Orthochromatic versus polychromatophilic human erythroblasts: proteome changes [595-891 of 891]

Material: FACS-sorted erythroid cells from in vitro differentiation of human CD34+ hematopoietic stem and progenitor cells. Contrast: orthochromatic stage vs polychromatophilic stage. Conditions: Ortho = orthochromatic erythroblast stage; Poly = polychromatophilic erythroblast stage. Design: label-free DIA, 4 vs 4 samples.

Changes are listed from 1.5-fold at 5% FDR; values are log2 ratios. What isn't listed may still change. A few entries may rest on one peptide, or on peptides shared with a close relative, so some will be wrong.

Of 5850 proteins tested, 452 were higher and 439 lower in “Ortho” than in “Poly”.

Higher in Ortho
CLP1 (Polyribonucleotide 5'-hydroxyl-kinase Clp1): +0.8, 4/4 agree; MARF1 (Meiosis regulator and mRNA stability factor 1): +0.8, 4/4 agree; EHD1 (EH domain-containing protein 1): +0.8, 4/4 agree; OXNAD1 (Oxidoreductase NAD-binding domain-containing protein 1): +0.8, 4/4 agree; CAT (Catalase): +0.8, 4/4 agree; DPYSL5 (Dihydropyrimidinase-related protein 5): +0.8, 4/4 agree; GMPR (GMP reductase 1): +0.8, 4/4 agree; ZC4H2 (Zinc finger C4H2 domain-containing protein): +0.8, 4/4 agree; GFUS (GDP-L-fucose synthase): +0.8, 4/4 agree; AQP1 (Aquaporin-1): +0.8, 4/4 agree; GOT1 (Aspartate aminotransferase, cytoplasmic): +0.8, 4/4 agree.
FECH (Ferrochelatase, mitochondrial): +0.8, 4/4 agree; CPEB4 (Cytoplasmic polyadenylation element-binding protein 4): +0.8, 4/4 agree; MAGED2 (Melanoma-associated antigen D2): +0.8, 4/4 agree; MAP3K5 (Mitogen-activated protein kinase kinase kinase 5): +0.8, 4/4 agree; SIK2 (Serine/threonine-protein kinase SIK2): +0.8, 4/4 agree; H3-7 (Histone H3-7): +0.8, 4/4 agree; SPTA1 (Spectrin alpha chain, erythrocytic 1): +0.8, 4/4 agree; MOB1B (MOB kinase activator 1B): +0.8, 4/4 agree; RB1CC1 (RB1-inducible coiled-coil protein 1): +0.8, 4/4 agree; RAP2B (Ras-related protein Rap-2b): +0.8, 4/4 agree; TMBIM1 (Protein lifeguard 3): +0.8, 4/4 agree.
RAPGEF2 (Rap guanine nucleotide exchange factor 2): +0.8, 4/4 agree; H2AX (Histone H2AX): +0.8, 4/4 agree; AHSP (Alpha-hemoglobin-stabilizing protein): +0.8, 4/4 agree; TBC1D22B (TBC1 domain family member 22B): +0.8, 4/4 agree; PRDX6 (Peroxiredoxin-6): +0.8, 4/4 agree; TMEM233 (Transmembrane protein 233): +0.8, 4/4 agree; YIPF6 (Protein YIPF6): +0.8, 4/4 agree; LGALS3 (Galectin-3): +0.8, 4/4 agree; ANK1 (Ankyrin-1): +0.8, 4/4 agree; H1-3 (Histone H1.3): +0.8, 4/4 agree; RAD23A (UV excision repair protein RAD23 homolog A): +0.8, 4/4 agree.
RILP (Rab-interacting lysosomal protein): +0.8, 4/4 agree; UBAP1 (Ubiquitin-associated protein 1): +0.8, 4/4 agree; DDI2 (Protein DDI1 homolog 2): +0.8, 4/4 agree; PRDX2 (Peroxiredoxin-2): +0.8, 4/4 agree; MAP1LC3B2/MAP1LC3B (Microtubule-associated protein 1 light chain 3 beta 2): +0.8, 4/4 agree; PPOX (Protoporphyrinogen oxidase): +0.7, 4/4 agree; PSMF1 (Proteasome inhibitor PI31 subunit): +0.7, 4/4 agree; PGM2L1 (Glucose 1,6-bisphosphate synthase): +0.7, 4/4 agree; MRPS25 (Small ribosomal subunit protein mS25): +0.7, 4/4 agree; DNAJB4 (DnaJ homolog subfamily B member 4): +0.7, 4/4 agree; SVIP (Small VCP/p97-interacting protein): +0.7, 4/4 agree.
TMSB10 (Thymosin beta-10): +0.7, 4/4 agree; SLC25A10 (Isoform of Q9UBX3, Mitochondrial dicarboxylate carrier): +0.7, 4/4 agree; SPNS1 (Protein spinster homolog 1): +0.7, 4/4 agree; GTF2B (Transcription initiation factor IIB): +0.7, 4/4 agree; EP300 (Histone acetyltransferase p300): +0.7, 4/4 agree; CHMP2A (Charged multivesicular body protein 2a): +0.7, 4/4 agree; PHGDH (D-3-phosphoglycerate dehydrogenase): +0.7, 4/4 agree; HAGH (Hydroxyacylglutathione hydrolase, mitochondrial): +0.7, 4/4 agree; IRF9 (Interferon regulatory factor 9): +0.7, 4/4 agree; BLVRB (Flavin reductase (NADPH)): +0.7, 4/4 agree; HBQ1 (Hemoglobin subunit theta-1): +0.7, 4/4 agree.
ATP7B (Copper-transporting ATPase 2): +0.7, 4/4 agree; OGT (UDP-N-acetylglucosamine--peptide N-acetylglucosaminyltransferase 110 kDa subunit): +0.7, 4/4 agree; ANXA7 (Annexin A7): +0.7, 4/4 agree; VCPIP1 (Deubiquitinating protein VCPIP1): +0.7, 4/4 agree; MLST8 (Target of rapamycin complex subunit LST8): +0.7, 4/4 agree; TMOD1 (Tropomodulin-1): +0.7, 4/4 agree; ATG9A (Autophagy-related protein 9A): +0.7, 4/4 agree; FBH1 (F-box DNA helicase 1): +0.7, 4/4 agree; AGO2 (Protein argonaute-2): +0.7, 4/4 agree; CALCOCO1 (Calcium-binding and coiled-coil domain-containing protein 1): +0.7, 4/4 agree; LAMTOR5 (Ragulator complex protein LAMTOR5): +0.7, 4/4 agree.
NR3C1 (Glucocorticoid receptor): +0.7, 4/4 agree; PNPLA6 (Patatin-like phospholipase domain-containing protein 6): +0.7, 4/4 agree; RSBN1L (Lysine-specific demethylase RSBN1L): +0.7, 4/4 agree; TTN (Titin): +0.7, 4/4 agree; CRIPT (Cysteine-rich PDZ-binding protein): +0.7, 4/4 agree; SDF2 (Stromal cell-derived factor 2): +0.7, 3/3 agree; MOB2 (MOB kinase activator 2): +0.7, 4/4 agree; SOD1 (Superoxide dismutase [Cu-Zn]): +0.7, 4/4 agree; BROX (BRO1 domain-containing protein BROX): +0.7, 4/4 agree; H3C1 (Histone H3.1): +0.7, 4/4 agree; SPTB (Spectrin beta chain, erythrocytic): +0.7, 4/4 agree.
MRPS10 (Small ribosomal subunit protein uS10m): +0.7, 4/4 agree; ARAF (Serine/threonine-protein kinase A-Raf): +0.7, 4/4 agree; H4C1 (Histone H4): +0.7, 4/4 agree; IRS2 (Insulin receptor substrate 2): +0.7, 4/4 agree; ZFYVE1 (Zinc finger FYVE domain-containing protein 1): +0.7, 4/4 agree; YES1 (Tyrosine-protein kinase Yes): +0.7, 2/2 agree; TGM2 (Protein-glutamine gamma-glutamyltransferase 2): +0.7, 4/4 agree; ISCU (Iron-sulfur cluster assembly enzyme ISCU): +0.7, 4/4 agree; NAP1L5 (Nucleosome assembly protein 1-like 5): +0.7, 4/4 agree; OGDH (2-oxoglutarate dehydrogenase complex component E1): +0.7, 4/4 agree; GDI1 (Rab GDP dissociation inhibitor alpha): +0.7, 4/4 agree.
GCLM (Glutamate--cysteine ligase regulatory subunit): +0.7, 4/4 agree; SRXN1 (Sulfiredoxin-1): +0.7, 4/4 agree; PIP4K2A (Phosphatidylinositol 5-phosphate 4-kinase type-2 alpha): +0.7, 4/4 agree; HERC1 (Probable E3 ubiquitin-protein ligase HERC1): +0.7, 4/4 agree; WNK1 (Serine/threonine-protein kinase WNK1): +0.7, 4/4 agree; H2BC12/H2BC12L/H2BC4 (Histone H2B type 1-K): +0.7, 4/4 agree; AARS1 (Alanine--tRNA ligase, cytoplasmic): +0.7, 4/4 agree; MECP2 (Methyl-CpG-binding protein 2): +0.7, 4/4 agree; ZFYVE19 (Abscission/NoCut checkpoint regulator): +0.7, 3/3 agree; MAFG (Transcription factor MafG): +0.7, 4/4 agree; PDCD6IP (Programmed cell death 6-interacting protein): +0.7, 4/4 agree.
HMBS (Porphobilinogen deaminase): +0.7, 4/4 agree; RHCE/RHD (Blood group Rh(CE) polypeptide): +0.7, 4/4 agree; IP6K1 (Inositol hexakisphosphate kinase 1): +0.7, 4/4 agree; TOR1AIP2 (Torsin-1A-interacting protein 2): +0.7, 4/4 agree; KCNAB2 (Voltage-gated potassium channel subunit beta-2): +0.6, 4/4 agree; FAM133B (Protein FAM133B): +0.6, 4/4 agree; MPP1 (55 kDa erythrocyte membrane protein): +0.6, 4/4 agree; SELENOP (Selenoprotein P): +0.6, 4/4 agree; OR10A4 (Olfactory receptor 10A4): +0.6, 4/4 agree; BARGIN (Bargin): +0.6, 4/4 agree; GMFG (Glia maturation factor gamma): +0.6, 4/4 agree.
SNF8 (Vacuolar-sorting protein SNF8): +0.6, 4/4 agree; DMAC2L (ATP synthase subunit s, mitochondrial): +0.6, 4/4 agree; SH3BP5L (SH3 domain-binding protein 5-like): +0.6, 4/4 agree; IFNGR1 (Interferon gamma receptor 1): +0.6, 3/3 agree; RBM38 (RNA-binding protein 38): +0.6, 4/4 agree; MLYCD (Malonyl-CoA decarboxylase, mitochondrial): +0.6, 4/4 agree; ACHE (Acetylcholinesterase): +0.6, 4/4 agree; NECAP1 (Adaptin ear-binding coat-associated protein 1): +0.6, 4/4 agree; OTUD4 (OTU domain-containing protein 4): +0.6, 3/3 agree; OPTN (Optineurin): +0.6, 4/4 agree; PRDX1 (Peroxiredoxin-1): +0.6, 4/4 agree.
UBR4 (E3 ubiquitin-protein ligase UBR4): +0.6, 4/4 agree; KIAA0930 (Uncharacterized protein KIAA0930): +0.6, 4/4 agree; TALDO1 (Transaldolase): +0.6, 4/4 agree; RPS27A (Ubiquitin-ribosomal protein eS31 fusion protein): +0.6, 4/4 agree; HP1BP3 (Heterochromatin protein 1-binding protein 3): +0.6, 4/4 agree; MARK3 (MAP/microtubule affinity-regulating kinase 3): +0.6, 4/4 agree; PDS5B (Sister chromatid cohesion protein PDS5 homolog B): +0.6, 4/4 agree; UBXN6 (UBX domain-containing protein 6): +0.6, 4/4 agree; USP47 (Ubiquitin carboxyl-terminal hydrolase 47): +0.6, 4/4 agree; TAOK1 (Serine/threonine-protein kinase TAO1): +0.6, 4/4 agree; HDDC3 (Guanosine-3',5'-bis(diphosphate) 3'-pyrophosphohydrolase MESH1): +0.6, 4/4 agree.
RNASEL (2-5A-dependent ribonuclease): +0.6, 4/4 agree; CYBRD1 (Plasma membrane ascorbate-dependent reductase CYBRD1): +0.6, 4/4 agree; TBC1D23 (TBC1 domain family member 23): +0.6, 4/4 agree; TBC1D17 (TBC1 domain family member 17): +0.6, 4/4 agree; H2AC4/H2AC11/H2AC7/… (Histone H2A type 1-B/E): +0.6, 4/4 agree; RHBDD1 (Rhomboid-related protein 4): +0.6, 4/4 agree; TPM1 (Isoform of P09493, Tropomyosin 1 (Alpha), isoform CRA_m): +0.6, 4/4 agree; RAB8B (Ras-related protein Rab-8B): +0.6, 4/4 agree; PMPCA (Mitochondrial-processing peptidase subunit alpha): +0.6, 4/4 agree; ATP6AP1 (V-type proton ATPase subunit S1): +0.6, 4/4 agree; EMC6 (ER membrane protein complex subunit 6): +0.6, 2/2 agree.
RAB5B (Ras-related protein Rab-5B): +0.6, 4/4 agree; DNAJC13 (DnaJ homolog subfamily C member 13): +0.6, 4/4 agree; PHKG2 (Phosphorylase b kinase gamma catalytic chain, liver/testis isoform): +0.6, 4/4 agree; FGFR1OP2 (FGFR1 oncogene partner 2): +0.6, 4/4 agree; RENBP (N-acylglucosamine 2-epimerase): +0.6, 4/4 agree; AP2M1 (AP-2 complex subunit mu): +0.6, 4/4 agree; WBP2 (WW domain-binding protein 2): +0.6, 4/4 agree; C9orf40 (Uncharacterized protein C9orf40): +0.6, 4/4 agree; NQO2 (Ribosyldihydronicotinamide dehydrogenase [quinone]): +0.6, 4/4 agree; ZC3HAV1 (Zinc finger CCCH-type antiviral protein 1): +0.6, 4/4 agree; EIF4A2 (Eukaryotic initiation factor 4A-II): +0.6, 4/4 agree.
PURA (Transcriptional activator protein Pur-alpha): +0.6, 4/4 agree; AMPD3 (AMP deaminase 3): +0.6, 4/4 agree; HEMGN (Hemogen): +0.6, 4/4 agree; TXN (Thioredoxin): +0.6, 4/4 agree; TRIM10 (Tripartite motif-containing protein 10): +0.6, 4/4 agree; FHIP2A (FHF complex subunit HOOK interacting protein 2A): +0.6, 4/4 agree; UQCC1 (Ubiquinol-cytochrome c reductase complex assembly factor 1): +0.6, 3/3 agree; TUT7 (Terminal uridylyltransferase 7): +0.6, 4/4 agree; WIPI2 (WD repeat domain phosphoinositide-interacting protein 2): +0.6, 4/4 agree; CDC26 (Anaphase-promoting complex subunit CDC26): +0.6, 4/4 agree; RNF213 (Isoform of Q63HN8, E3 ubiquitin-protein ligase RNF213): +0.6, 4/4 agree.
ARF4 (ADP-ribosylation factor 4): +0.6, 4/4 agree; TSC22D2 (TSC22 domain family protein 2): +0.6, 4/4 agree.

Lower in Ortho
WDHD1 (WD repeat and HMG-box DNA-binding protein 1): -0.8, 4/4 agree; TMEM33 (Transmembrane protein 33): -0.8, 4/4 agree; GOLIM4 (Golgi integral membrane protein 4): -0.8, 4/4 agree; ZMYND11 (Zinc finger MYND domain-containing protein 11): -0.8, 3/3 agree; GFPT1 (Glutamine--fructose-6-phosphate aminotransferase [isomerizing] 1): -0.8, 4/4 agree; PHACTR4 (Phosphatase and actin regulator 4): -0.8, 2/2 agree; MRPS18C (Small ribosomal subunit protein bS18m): -0.8, 3/3 agree; POLD3 (DNA polymerase delta subunit 3): -0.7, 4/4 agree; NGDN (Neuroguidin): -0.7, 4/4 agree; SYK (Tyrosine-protein kinase SYK): -0.7, 4/4 agree.
KDM3A (Lysine-specific demethylase 3A): -0.7, 4/4 agree; NIP7 (60S ribosome subunit biogenesis protein NIP7 homolog): -0.7, 4/4 agree; PDLIM1 (PDZ and LIM domain protein 1): -0.7, 4/4 agree; HDLBP (Isoform of Q00341, High density lipoprotein binding protein (Vigilin), isoform CRA_a): -0.7, 4/4 agree; POLR1E (DNA-directed RNA polymerase I subunit RPA49): -0.7, 4/4 agree; RAD17 (Cell cycle checkpoint protein RAD17): -0.7, 4/4 agree; CDK8 (Cyclin-dependent kinase 8): -0.7, 2/2 agree; DNAAF5 (Dynein axonemal assembly factor 5): -0.7, 4/4 agree; SCP2 (Sterol carrier protein 2): -0.7, 4/4 agree; NFATC2 (Nuclear factor of activated T-cells, cytoplasmic 2): -0.7, 4/4 agree.
HAUS7 (HAUS augmin-like complex subunit 7): -0.7, 4/4 agree; ANKRD17 (Ankyrin repeat domain-containing protein 17): -0.7, 4/4 agree; PARP14 (Protein mono-ADP-ribosyltransferase PARP14): -0.7, 4/4 agree; ZFP36L2 (mRNA decay activator protein ZFP36L2): -0.7, 3/3 agree; RCCD1 (RCC1 domain-containing protein 1): -0.7, 4/4 agree; TSPAN14 (Tetraspanin-14): -0.7, 4/4 agree; NOB1 (RNA-binding protein NOB1): -0.7, 4/4 agree; NOP53 (Ribosome biogenesis protein NOP53): -0.7, 4/4 agree; ARHGEF1 (Rho guanine nucleotide exchange factor 1): -0.7, 4/4 agree; ODF2 (Outer dense fiber protein 2): -0.7, 4/4 agree.
LIG3 (DNA ligase 3): -0.7, 4/4 agree; XRN2 (5'-3' exoribonuclease 2): -0.7, 4/4 agree; PRRC2C (Protein PRRC2C): -0.7, 4/4 agree; KDM1A (Lysine-specific histone demethylase 1A): -0.7, 4/4 agree; DDX50 (ATP-dependent RNA helicase DDX50): -0.7, 4/4 agree; TYW3 (tRNA wybutosine-synthesizing protein 3 homolog): -0.7, 3/3 agree; PRIM2 (DNA primase large subunit): -0.7, 4/4 agree; WRN (Bifunctional 3'-5' exonuclease/ATP-dependent helicase WRN): -0.7, 4/4 agree; CMIP (C-Maf-inducing protein): -0.7, 3/3 agree; RNF2 (E3 ubiquitin-protein ligase RING2): -0.7, 4/4 agree.
AGFG2 (Arf-GAP domain and FG repeat-containing protein 2): -0.7, 4/4 agree; DPF2 (Zinc finger protein ubi-d4): -0.7, 4/4 agree; ISYNA1 (Inositol-3-phosphate synthase 1): -0.7, 4/4 agree; CHD1 (Chromodomain-helicase-DNA-binding protein 1): -0.7, 4/4 agree; RFC4 (Replication factor C subunit 4): -0.7, 4/4 agree; CCP110 (Centriolar coiled-coil protein of 110 kDa): -0.7, 4/4 agree; POLR2L (DNA-directed RNA polymerases I, II, and III subunit RPABC5): -0.7, 4/4 agree; TSPAN13 (Tetraspanin-13): -0.7, 4/4 agree; AASDHPPT (L-aminoadipate-semialdehyde dehydrogenase-phosphopantetheinyl transferase): -0.7, 4/4 agree; DCAF13 (DDB1- and CUL4-associated factor 13): -0.7, 3/3 agree.
ZCCHC3 (Zinc finger CCHC domain-containing protein 3): -0.7, 4/4 agree; DDX5 (Probable ATP-dependent RNA helicase DDX5): -0.7, 4/4 agree; SAAL1 (Protein SAAL1): -0.7, 4/4 agree; TMBIM6 (Isoform of P55061, Bax inhibitor 1): -0.7, 4/4 agree; EIF2AK2 (Interferon-induced, double-stranded RNA-activated protein kinase): -0.7, 4/4 agree; MRPS11 (Small ribosomal subunit protein uS11m): -0.7, 4/4 agree; ERI1 (3'-5' exoribonuclease 1): -0.7, 4/4 agree; GNE (Bifunctional UDP-N-acetylglucosamine 2-epimerase/N-acetylmannosamine kinase): -0.7, 4/4 agree; CACYBP (Calcyclin-binding protein): -0.7, 4/4 agree; CHAMP1 (Chromosome alignment-maintaining phosphoprotein 1): -0.7, 4/4 agree.
SBNO1 (Protein strawberry notch homolog 1): -0.7, 4/4 agree; TAL1 (T-cell acute lymphocytic leukemia protein 1): -0.7, 4/4 agree; HMCES (Abasic site processing protein HMCES): -0.7, 4/4 agree; MCM2 (DNA replication licensing factor MCM2): -0.7, 4/4 agree; RPRD2 (Regulation of nuclear pre-mRNA domain-containing protein 2): -0.7, 4/4 agree; COIL (Coilin): -0.7, 4/4 agree; LSG1 (Large subunit GTPase 1 homolog): -0.7, 4/4 agree; SPAG7 (Sperm-associated antigen 7): -0.7, 4/4 agree; ELP4 (Elongator complex protein 4): -0.7, 4/4 agree; PDCL3 (Phosducin-like protein 3): -0.7, 4/4 agree.
CTDSPL2 (CTD small phosphatase-like protein 2): -0.7, 4/4 agree; MRPL47 (Large ribosomal subunit protein uL29m): -0.7, 4/4 agree; RRP15 (RRP15-like protein): -0.7, 4/4 agree; COX18 (Cytochrome c oxidase assembly protein COX18, mitochondrial): -0.7, 4/4 agree; MSH6 (DNA mismatch repair protein Msh6): -0.7, 4/4 agree; DTX3L (E3 ubiquitin-protein ligase DTX3L): -0.6, 4/4 agree; BOP1 (Ribosome biogenesis protein BOP1): -0.6, 4/4 agree; SUV39H1 (Histone-lysine N-methyltransferase SUV39H1): -0.6, 4/4 agree; FANCI (Fanconi anemia group I protein): -0.6, 4/4 agree; POLD1 (DNA polymerase delta catalytic subunit): -0.6, 4/4 agree.
CENPF (Centromere protein F): -0.6, 4/4 agree; WDR43 (WD repeat-containing protein 43): -0.6, 4/4 agree; NIBAN2 (Protein Niban 2): -0.6, 4/4 agree; CORO1B (Coronin-1B): -0.6, 4/4 agree; NSUN4 (5-cytosine rRNA methyltransferase NSUN4): -0.6, 4/4 agree; TFB1M (Dimethyladenosine transferase 1, mitochondrial): -0.6, 3/3 agree; ADSS2 (Adenylosuccinate synthetase isozyme 2): -0.6, 4/4 agree; ARFIP2 (Arfaptin-2): -0.6, 4/4 agree; ARID1B (AT-rich interactive domain-containing protein 1B): -0.6, 3/3 agree; IPO8 (Importin-8): -0.6, 4/4 agree.
C1orf198 (Uncharacterized protein C1orf198): -0.6, 4/4 agree; OXA1L (Mitochondrial inner membrane protein OXA1L): -0.6, 4/4 agree; FTSJ3 (pre-rRNA 2'-O-ribose RNA methyltransferase FTSJ3): -0.6, 4/4 agree; MCM7 (DNA replication licensing factor MCM7): -0.6, 4/4 agree; TRIM28 (Transcription intermediary factor 1-beta): -0.6, 4/4 agree; DDX47 (Probable ATP-dependent RNA helicase DDX47): -0.6, 4/4 agree; ATF7IP (Activating transcription factor 7-interacting protein 1): -0.6, 4/4 agree; DDX54 (ATP-dependent RNA helicase DDX54): -0.6, 4/4 agree; MOCS2 (Molybdopterin synthase sulfur carrier subunit): -0.6, 3/3 agree; TENT2 (Poly(A) RNA polymerase GLD2): -0.6, 4/4 agree.
CEP85 (Centrosomal protein of 85 kDa): -0.6, 4/4 agree; DHX37 (Probable ATP-dependent RNA helicase DHX37): -0.6, 4/4 agree; C4A (Complement C4-A): -0.6, 4/4 agree; GINS3 (DNA replication complex GINS protein PSF3): -0.6, 4/4 agree; CD82 (CD82 antigen): -0.6, 4/4 agree; HAUS4 (HAUS augmin-like complex subunit 4): -0.6, 4/4 agree; CXXC1 (CXXC-type zinc finger protein 1): -0.6, 4/4 agree; KIFBP (KIF-binding protein): -0.6, 4/4 agree; IRF2BP2 (Interferon regulatory factor 2-binding protein 2): -0.6, 4/4 agree; HNRNPA0 (Heterogeneous nuclear ribonucleoprotein A0): -0.6, 4/4 agree.
DDX25 (ATP-dependent RNA helicase DDX25): -0.6, 4/4 agree; METTL3 (N(6)-adenosine-methyltransferase catalytic subunit METTL3): -0.6, 4/4 agree; KDM3B (Lysine-specific demethylase 3B): -0.6, 4/4 agree; RFC1 (Replication factor C subunit 1): -0.6, 4/4 agree; TAF12 (Transcription initiation factor TFIID subunit 12): -0.6, 4/4 agree; MCM6 (DNA replication licensing factor MCM6): -0.6, 4/4 agree; FOXJ2 (Forkhead box protein J2): -0.6, 4/4 agree; NSD2 (Histone-lysine N-methyltransferase NSD2): -0.6, 4/4 agree; SLIRP (SRA stem-loop-interacting RNA-binding protein, mitochondrial): -0.6, 4/4 agree; MORF4L1 (Mortality factor 4-like protein 1): -0.6, 4/4 agree.
USP48 (Ubiquitin carboxyl-terminal hydrolase 48): -0.6, 4/4 agree; TAF10 (Transcription initiation factor TFIID subunit 10): -0.6, 4/4 agree; DDX20 (Probable ATP-dependent RNA helicase DDX20): -0.6, 4/4 agree; SYNE3 (Nesprin-3): -0.6, 4/4 agree; CEP57 (Centrosomal protein of 57 kDa): -0.6, 4/4 agree; BRD7 (Bromodomain-containing protein 7): -0.6, 4/4 agree; AGL (Glycogen debranching enzyme): -0.6, 4/4 agree; MIA3 (Transport and Golgi organization protein 1 homolog): -0.6, 4/4 agree; ARFGAP3 (ADP-ribosylation factor GTPase-activating protein 3): -0.6, 4/4 agree; SPEN (Msx2-interacting protein): -0.6, 4/4 agree.